Title: LOC106563481 (Peroxiredoxin-5), Salmo salar [A0A1S3L0Y0]

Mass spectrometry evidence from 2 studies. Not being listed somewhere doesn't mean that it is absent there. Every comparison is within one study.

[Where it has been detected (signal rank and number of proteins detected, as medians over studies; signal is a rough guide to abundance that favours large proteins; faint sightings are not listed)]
* cerebellum: no. 95 of 9300 (1 study)
* telencephalon: no. 100 of 9700 (1 study)
* pituitary gland: no. 110 of 9400 (1 study)
* optic tectum: no. 120 of 9400 (1 study)
* medulla oblongata: no. 150 of 9100 (1 study)
* skin mucus: no. 97 of 860 (1 study)